## PS 41:4

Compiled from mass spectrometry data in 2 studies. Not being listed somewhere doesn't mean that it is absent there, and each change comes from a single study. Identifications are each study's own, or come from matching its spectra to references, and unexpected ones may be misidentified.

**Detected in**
breast milk (Homo sapiens); 1 study
frontal cortex (Homo sapiens); 1 study

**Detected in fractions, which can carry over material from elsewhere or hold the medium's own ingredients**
frontal cortex, extracellular vesicles (Homo sapiens); 1 study